== A8K7N0, cDNA FLJ75556, highly similar to Homo sapiens ribosomal protein L14, mRNA in Homo sapiens ==

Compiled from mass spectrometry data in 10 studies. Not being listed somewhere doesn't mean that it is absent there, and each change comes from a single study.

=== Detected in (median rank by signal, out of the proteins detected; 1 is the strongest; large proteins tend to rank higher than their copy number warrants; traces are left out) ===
- gingival fibroblasts (Homo sapiens with Human alphaherpesvirus 1)	rank 110 of 5200 (1 study)
- liver microtissues	rank 110 of 1300 (1 study)
- KCNR cells	rank 740 of 8700 (1 study)
- MAST109 cells	rank 930 of 8700 (1 study)
- outer foreskin	rank 280 of 600 (1 study)
- inner foreskin	rank 300 of 580 (1 study)
- craniopharyngioma	rank 960 of 5300 (1 study)
- Mast97 cells	rank 1500 of 8700 (1 study)
- coronary artery smooth muscle cells	rank 2300 of 3800 (1 study)

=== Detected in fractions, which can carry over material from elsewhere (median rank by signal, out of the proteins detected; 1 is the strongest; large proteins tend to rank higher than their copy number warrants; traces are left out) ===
- RPE-1 cells, cell-derived extracellular matrix	rank 210 of 1200 (1 study)
- naive pluripotent stem cells, chromatin	rank 1300 of 5600 (1 study)

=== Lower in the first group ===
- day 12 of hepatogenic differentiation vs day 0 undifferentiated, in human induced pluripotent stem cells undergoing hepatogenic differentiation: 1.9× (n=4)
- day 12 of HC3X differentiation vs day 0 undifferentiated, in human induced pluripotent stem cells undergoing hepatogenic differentiation: 2× (n=4)
- day 20 of HC3X differentiation vs day 0 undifferentiated, in human induced pluripotent stem cells undergoing hepatogenic differentiation: 2.2× (n=4)

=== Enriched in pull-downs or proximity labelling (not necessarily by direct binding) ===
- HNRNPU pull-down vs rabbit IgG control, in neural cells differentiated for 28 days from human induced pluripotent stem cell-derived neuroepithelial stem cells: quantified only in Day 28 HNRNPU IP (n=2)